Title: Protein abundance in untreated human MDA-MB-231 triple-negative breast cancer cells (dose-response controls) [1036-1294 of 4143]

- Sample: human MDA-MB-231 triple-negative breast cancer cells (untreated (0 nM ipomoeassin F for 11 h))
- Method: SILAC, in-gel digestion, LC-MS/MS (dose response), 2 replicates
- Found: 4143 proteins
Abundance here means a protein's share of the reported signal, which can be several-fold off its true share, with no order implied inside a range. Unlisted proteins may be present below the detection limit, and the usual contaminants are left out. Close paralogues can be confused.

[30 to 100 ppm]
- ACAP1 Arf-GAP with coiled-coil, ANK repeat and PH domain-containing protein 1 [Q15027]
- ACIN1 Apoptotic chromatin condensation inducer in the nucleus [Q9UKV3]
- ACO1 Cytoplasmic aconitate hydratase [P21399]
- ACP1 Low molecular weight phosphotyrosine protein phosphatase [P24666]
- ACSL3 Fatty acid CoA ligase Acsl3 [O95573]
- ADRM1 Proteasomal ubiquitin receptor ADRM1 [Q16186]
- AGPS Alkyldihydroxyacetonephosphate synthase, peroxisomal [O00116]
- AIMP2 Aminoacyl tRNA synthase complex-interacting multifunctional protein 2 [Q13155]
- AK4 Adenylate kinase 4, mitochondrial [P27144]
- AP2M1 AP-2 complex subunit mu [Q96CW1]
- APEH Acylamino-acid-releasing enzyme [P13798]
- ARFGAP1 ADP-ribosylation factor GTPase-activating protein 1 [Q8N6T3]
- ARL3 ADP-ribosylation factor-like protein 3 [P36405]
- ASNS Asparagine synthetase [glutamine-hydrolyzing] [P08243]
- ATP1B3 Sodium/potassium-transporting ATPase subunit beta-3 [P54709]
- ATP5F1C ATP synthase F(1) complex subunit gamma, mitochondrial [P36542]
- ATP5MG ATP synthase F(0) complex subunit g, mitochondrial [O75964]
- ATP5PB ATP synthase peripheral stalk subunit b, mitochondrial [P24539]
- ATP6V1E1 V-type proton ATPase subunit E 1 [P36543]
- BAG3 BAG family molecular chaperone regulator 3 [O95817]
- BAG6 Large proline-rich protein BAG6 [P46379]
- BCAS2 Pre-mRNA-splicing factor SPF27 [O75934]
- BCLAF1 Bcl-2-associated transcription factor 1 [Q9NYF8]
- BRIX1 Ribosome biogenesis protein BRX1 homolog [Q8TDN6]
- BYSL Bystin [Q13895]
- C11orf98 Uncharacterized protein C11orf98 [E9PRG8]
- C1QBP Complement component 1 Q subcomponent-binding protein, mitochondrial [Q07021]
- CAPZA2 F-actin-capping protein subunit alpha-2 [P47755]
- CAVIN3 Caveolae-associated protein 3 [Q969G5]
- CBX1 Chromobox protein homolog 1 [P83916]
- CCDC47 PAT complex subunit CCDC47 [Q96A33]
- CD9 CD9 antigen [P21926]
- CDC5L Cell division cycle 5-like protein [Q99459]
- CHCHD2/CHCHD2P9 Coiled-coil-helix-coiled-coil-helix domain-containing protein 2 [Q9Y6H1]
- CHORDC1 Cysteine and histidine-rich domain-containing protein 1 [Q9UHD1]
- CLPP ATP-dependent Clp protease proteolytic subunit, mitochondrial [Q16740]
- CNBP CCHC-type zinc finger nucleic acid binding protein [P62633]
- CNN2 Calponin-2 [Q99439]
- COPS2 COP9 signalosome complex subunit 2 [P61201]
- COPS3 COP9 signalosome complex subunit 3 [Q9UNS2]
- COPS8 COP9 signalosome complex subunit 8 [Q99627]
- CPSF3 Cleavage and polyadenylation specificity factor subunit 3 [Q9UKF6]
- CPSF6 Cleavage and polyadenylation specificity factor subunit 6 [Q16630]
- CPSF7 Cleavage and polyadenylation specificity factor subunit 7 [Q8N684]
- CRKL Crk-like protein [P46109]
- CST3 Cystatin-C [P01034]
- CSTF2 Cleavage stimulation factor subunit 2 [P33240]
- CTBP2 C-terminal-binding protein 2 [P56545]
- CTNND1 Catenin delta-1 [O60716]
- CTSB Cathepsin B [P07858]
- CUL4B Cullin-4B [Q13620]
- CYC1 Cytochrome c1, heme protein, mitochondrial [P08574]
- DAD1 Dolichyl-diphosphooligosaccharide--protein glycosyltransferase subunit DAD1 [P61803]
- DCPS m7GpppX diphosphatase [Q96C86]
- DDT/DDTL D-dopachrome decarboxylase [P30046]
- DECR1 2,4-dienoyl-CoA reductase [(3E)-enoyl-CoA-producing], mitochondrial [Q16698]
- DHPS Deoxyhypusine synthase [P49366]
- DNAJB11 DnaJ homolog subfamily B member 11 [Q9UBS4]
- DNM1L Dynamin-1-like protein [O00429]
- DRG1 Developmentally-regulated GTP-binding protein 1 [Q9Y295]
- DUT Deoxyuridine 5'-triphosphate nucleotidohydrolase, mitochondrial [P33316]
- ECI2 Enoyl-CoA delta isomerase 2 [O75521]
- EHD2 EH domain-containing protein 2 [Q9NZN4]
- EIF1AX/EIF1AY Eukaryotic translation initiation factor 1A, X-chromosomal [P47813]
- EIF2AK2 Interferon-induced, double-stranded RNA-activated protein kinase [P19525]
- ELOB Elongin-B [Q15370]
- EML4 Echinoderm microtubule-associated protein-like 4 [Q9HC35]
- ENO2 Gamma-enolase [P09104]
- ENPP1 Ectonucleotide pyrophosphatase/phosphodiesterase family member 1 [P22413]
- EPS8L2 Epidermal growth factor receptor kinase substrate 8-like protein 2 [Q9H6S3]
- ERP44 Endoplasmic reticulum resident protein 44 [Q9BS26]
- ETHE1 Persulfide dioxygenase ETHE1, mitochondrial [O95571]
- FAM120A Constitutive coactivator of PPAR-gamma-like protein 1 [Q9NZB2]
- FAM136A Protein FAM136A [Q96C01]
- FAM3C Protein FAM3C [Q92520]
- FAM50A Protein FAM50A [Q14320]
- FAM98B Protein FAM98B [Q52LJ0]
- FARSA Phenylalanine--tRNA ligase alpha subunit [Q9Y285]
- FERMT2 Fermitin family homolog 2 [Q96AC1]
- FKBP8 Peptidyl-prolyl cis-trans isomerase FKBP8 [Q14318]
- FLOT1 Flotillin-1 [O75955]
- FUBP3 Far upstream element-binding protein 3 [Q96I24]
- FXR1 RNA-binding protein FXR1 [P51114]
- G3BP2 Ras GTPase-activating protein-binding protein 2 [Q9UN86]
- GCLM Glutamate--cysteine ligase regulatory subunit [P48507]
- GLS Glutaminase kidney isoform, mitochondrial [O94925]
- GMPPB Mannose-1-phosphate guanylyltransferase catalytic subunit beta [Q9Y5P6]
- GNAS Guanine nucleotide-binding protein G(s) subunit alpha isoforms XLas [Q5JWF2]
- GORASP2 Golgi reassembly-stacking protein 2 [Q9H8Y8]
- GPS1 COP9 signalosome complex subunit 1 [Q13098]
- GSDME Gasdermin-E [O60443]
- GSPT1 Eukaryotic peptide chain release factor GTP-binding subunit ERF3A [P15170]
- HADH Hydroxyacyl-coenzyme A dehydrogenase, mitochondrial [Q16836]
- HEXB Beta-hexosaminidase subunit beta [P07686]
- HIBADH 3-hydroxyisobutyrate dehydrogenase, mitochondrial [P31937]
- HRAS GTPase HRas [P01112]
- HSDL2 Hydroxysteroid dehydrogenase-like protein 2 [Q6YN16]
- HSPA4L Heat shock 70 kDa protein 4L [O95757]
- IDH3A Isocitrate dehydrogenase [NAD] subunit alpha, mitochondrial [P50213]
- IFIT3 Interferon-induced protein with tetratricopeptide repeats 3 [O14879]
- IGBP1 Immunoglobulin-binding protein 1 [P78318]
- IGF2BP3 Insulin-like growth factor 2 mRNA-binding protein 3 [O00425]
- IGF2R Cation-independent mannose-6-phosphate receptor [P11717]
- IMPA1 Inositol monophosphatase 1 [P29218]
- INF2 Inverted formin-2 [Q27J81]
- ITGB4 Integrin beta-4 [P16144]
- KIFBP KIF-binding protein [Q96EK5]
- KPNA6/KPNA5 Importin subunit alpha-7 [O60684]
- KRR1 KRR1 small subunit processome component homolog [Q13601]
- LAMP1 Lysosome-associated membrane glycoprotein 1 [P11279]
- LIN7C Protein lin-7 homolog C [Q9NUP9]
- LRRFIP1 Leucine-rich repeat flightless-interacting protein 1 [Q32MZ4]
- LSM3 U6 snRNA-associated Sm-like protein LSm3 [P62310]
- MAGOHB/MAGOH Protein mago nashi homolog 2 [Q96A72]
- MAP1S Microtubule-associated protein 1S [Q66K74]
- MARCKSL1 MARCKS-related protein [P49006]
- MBNL1 Muscleblind-like protein 1 [Q9NR56]
- MCM4 DNA replication licensing factor MCM4 [P33991]
- MESD LRP chaperone MESD [Q14696]
- METAP2 Methionine aminopeptidase 2 [P50579]
- MLEC Malectin [Q14165]
- MOB1A/MOB1B MOB kinase activator 1A [Q9H8S9]
- MSH6 DNA mismatch repair protein Msh6 [P52701]
- MYADM Myeloid-associated differentiation marker [Q96S97]
- MYBBP1A Myb-binding protein 1A [Q9BQG0]
- MYG1 MYG1 exonuclease [Q9HB07]
- MYH10 Myosin-10 [P35580]
- NAA10 N-alpha-acetyltransferase 10 [P41227]
- NAA50 N-alpha-acetyltransferase 50 [Q9GZZ1]
- NAGK N-acetyl-D-glucosamine kinase [Q9UJ70]
- NDUFS3 NADH dehydrogenase [ubiquinone] iron-sulfur protein 3, mitochondrial [O75489]
- NHERF2 Na(+)/H(+) exchange regulatory cofactor NHE-RF2 [Q15599]
- NIT2 Omega-amidase NIT2 [Q9NQR4]
- NMT1 Glycylpeptide N-tetradecanoyltransferase 1 [P30419]
- NNT NAD(P) transhydrogenase, mitochondrial [Q13423]
- NOP2 28S rRNA (cytosine(4447)-C(5))-methyltransferase [P46087]
- NPLOC4 Nuclear protein localization protein 4 homolog [Q8TAT6]
- NQO2 Ribosyldihydronicotinamide dehydrogenase [quinone] [P16083]
- NSDHL Sterol-4-alpha-carboxylate 3-dehydrogenase, decarboxylating [Q15738]
- NSUN2 RNA cytosine C(5)-methyltransferase NSUN2 [Q08J23]
- NUCKS1 Nuclear ubiquitous casein and cyclin-dependent kinase substrate 1 [Q9H1E3]
- NUDCD1 NudC domain-containing protein 1 [Q96RS6]
- NUDCD2 NudC domain-containing protein 2 [Q8WVJ2]
- NUP153 Nuclear pore complex protein Nup153 [P49790]
- NUP93 Nuclear pore complex protein Nup93 [Q8N1F7]
- OSBPL3 Oxysterol-binding protein-related protein 3 [Q9H4L5]
- PABPN1 Polyadenylate-binding protein 2 [Q86U42]
- PAFAH1B1 Platelet-activating factor acetylhydrolase IB subunit beta [P43034]
- PALM2AKAP2 PALM2-AKAP2 fusion protein [Q9Y2D5]
- PAPSS2 Bifunctional 3'-phosphoadenosine 5'-phosphosulfate synthase 2 [O95340]
- PDCD10 Programmed cell death protein 10 [Q9BUL8]
- PDXK Pyridoxal kinase [O00764]
- PEA15 Astrocytic phosphoprotein PEA-15 [Q15121]
- PEPD Xaa-Pro dipeptidase [P12955]
- PEX1 Peroxisomal ATPase PEX1 [O43933]
- PFAS Phosphoribosylformylglycinamidine synthase [O15067]
- PFDN4 Prefoldin subunit 4 [Q9NQP4]
- PFDN5 Prefoldin subunit 5 [Q99471]
- PGRMC2 Membrane-associated progesterone receptor component 2 [O15173]
- PIN1 Peptidyl-prolyl cis-trans isomerase NIMA-interacting 1 [Q13526]
- PLOD2 Procollagen-lysine,2-oxoglutarate 5-dioxygenase 2 [O00469]
- PODXL Podocalyxin [O00592]
- POFUT1 GDP-fucose protein O-fucosyltransferase 1 [Q9H488]
- POLDIP3 Polymerase delta-interacting protein 3 [Q9BY77]
- POLE3 DNA polymerase epsilon subunit 3 [Q9NRF9]
- POLR1C DNA-directed RNA polymerases I and III subunit RPAC1 [O15160]
- PPID Peptidyl-prolyl cis-trans isomerase D [Q08752]
- PPIH Peptidyl-prolyl cis-trans isomerase H [O43447]
- PPM1F Protein phosphatase 1F [P49593]
- PPME1 Protein phosphatase methylesterase 1 [Q9Y570]
- PPP1CC Serine/threonine-protein phosphatase PP1-gamma catalytic subunit [P36873]
- PPP1R14B Protein phosphatase 1 regulatory subunit 14B [Q96C90]
- PPP1R18 Phostensin [Q6NYC8]
- PPP2R2A Serine/threonine-protein phosphatase 2A 55 kDa regulatory subunit B alpha isoform [P63151]
- PPP2R5D Serine/threonine-protein phosphatase 2A 56 kDa regulatory subunit delta isoform [Q14738]
- PPP5C Serine/threonine-protein phosphatase 5 [P53041]
- PRKACA cAMP-dependent protein kinase catalytic subunit alpha [P17612]
- PRPF3 U4/U6 small nuclear ribonucleoprotein Prp3 [O43395]
- PRPF6 Pre-mRNA-processing factor 6 [O94906]
- PRPF8 Pre-mRNA-processing-splicing factor 8 [Q6P2Q9]
- PRPS1 Ribose-phosphate pyrophosphokinase 1 [P60891]
- PRPS2 Ribose-phosphate pyrophosphokinase 2 [P11908]
- PSMD8 26S proteasome non-ATPase regulatory subunit 8 [P48556]
- PSPH Phosphoserine phosphatase [P78330]
- QDPR Dihydropteridine reductase [P09417]
- RAB10 Ras-related protein Rab-10 [P61026]
- RAB21 Ras-related protein Rab-21 [Q9UL25]
- RAD23A UV excision repair protein RAD23 homolog A [P54725]
- RAP1GDS1 Rap1 GTPase-GDP dissociation stimulator 1 [P52306]
- RBM4 RNA-binding protein 4 [Q9BWF3]
- RFC2 Replication factor C subunit 2 [P35250]
- RHOC Rho-related GTP-binding protein RhoC [P08134]
- RPA2 Replication protein A 32 kDa subunit [P15927]
- RPL35A Large ribosomal subunit protein eL33 [P18077]
- RPL39P5/RPL39 Putative ribosomal protein eL39-like 5 [Q59GN2]
- RPLP1 Large ribosomal subunit protein P1 [P05386]
- RPN2 Dolichyl-diphosphooligosaccharide--protein glycosyltransferase subunit 2 [P04844]
- RPRD1B Regulation of nuclear pre-mRNA domain-containing protein 1B [Q9NQG5]
- RRAS2 Ras-related protein R-Ras2 [P62070]
- RSU1 Ras suppressor protein 1 [Q15404]
- S100A13 Protein S100-A13 [Q99584]
- SAE1 SUMO-activating enzyme subunit 1 [Q9UBE0]
- SAMHD1 Deoxynucleoside triphosphate triphosphohydrolase SAMHD1 [Q9Y3Z3]
- SCFD1 Sec1 family domain-containing protein 1 [Q8WVM8]
- SDAD1 Protein SDA1 homolog [Q9NVU7]
- SEC31A Protein transport protein Sec31A [O94979]
- SLC16A3 Monocarboxylate transporter 4 [O15427]
- SMAP Small acidic protein [O00193]
- SMNDC1 Survival of motor neuron-related-splicing factor 30 [O75940]
- SNAP23 Synaptosomal-associated protein 23 [O00161]
- SNRNP40 U5 small nuclear ribonucleoprotein 40 kDa protein [Q96DI7]
- SNRPC U1 small nuclear ribonucleoprotein C [P09234]
- SNRPE Small nuclear ribonucleoprotein E [P62304]
- SNX1 Sorting nexin-1 [Q13596]
- SNX6 Sorting nexin-6 [Q9UNH7]
- SRP72 Signal recognition particle subunit SRP72 [O76094]
- SRP9 Signal recognition particle 9 kDa protein [P49458]
- SRPK1 SRSF protein kinase 1 [Q96SB4]
- SRPRA Signal recognition particle receptor subunit alpha [P08240]
- SRRM2 Serine/arginine repetitive matrix protein 2 [Q9UQ35]
- SRRT Serrate RNA effector molecule homolog [Q9BXP5]
- SRSF10/SRSF12 Serine/arginine-rich splicing factor 10 [O75494]
- SSBP1 Single-stranded DNA-binding protein, mitochondrial [Q04837]
- SSR1 Translocon-associated protein subunit alpha [P43307]
- STAM Signal transducing adapter molecule 1 [Q92783]
- STAT1 Signal transducer and activator of transcription 1-alpha/beta [P42224]
- STX7 Syntaxin-7 [O15400]
- SUCLG1 Succinate--CoA ligase [ADP/GDP-forming] subunit alpha, mitochondrial [P53597]
- SUMF2 Inactive C-alpha-formylglycine-generating enzyme 2 [Q8NBJ7]
- SURF4 Surfeit locus protein 4 [O15260]
- SYNGR2 Synaptogyrin-2 [O43760]
- TAF15 TATA-binding protein-associated factor 2N [Q92804]
- TAX1BP3 Tax1-binding protein 3 [O14907]
- THBS1 Thrombospondin-1 [P07996]
- TIAL1 Nucleolysin TIAR [Q01085]
- TIMM13 Mitochondrial import inner membrane translocase subunit Tim13 [Q9Y5L4]
- TIMM9 Mitochondrial import inner membrane translocase subunit Tim9 [Q9Y5J7]
- TIPRL TIP41-like protein [O75663]
- TMEM43 Transmembrane protein 43 [Q9BTV4]
- TOMM22 Mitochondrial import receptor subunit TOM22 homolog [Q9NS69]
- TOMM40 Mitochondrial import receptor subunit TOM40 homolog [O96008]
- TOR1AIP1 Torsin-1A-interacting protein 1 [Q5JTV8]
- TPD52 Tumor protein D52 [P55327]
- TPX2 Targeting protein for Xklp2 [Q9ULW0]
- TRA2B Transformer-2 protein homolog beta [P62995]
- TRIM25 E3 ubiquitin/ISG15 ligase TRIM25 [Q14258]
- TTC1 Tetratricopeptide repeat protein 1 [Q99614]
- TUBB4A Tubulin beta-4A chain [P04350]
- TUBG1/TUBG2 Tubulin gamma-1 chain [P23258]
- TXNDC12 Thioredoxin domain-containing protein 12 [O95881]
- U2AF1/U2AF1L4 Splicing factor U2AF 35 kDa subunit [Q01081]
- UBA2 SUMO-activating enzyme subunit 2 [Q9UBT2]
- UBE2C Ubiquitin-conjugating enzyme E2 C [O00762]
- UBE2D2 Ubiquitin-conjugating enzyme E2 D2 [P62837]
- UBE2S Ubiquitin-conjugating enzyme E2 S [Q16763]
- VPS29 Vacuolar protein sorting-associated protein 29 [Q9UBQ0]
- WDR5 WD repeat-containing protein 5 [P61964]
- YAP1 Transcriptional coactivator YAP1 [P46937]
- ZPR1 Zinc finger protein ZPR1 [O75312]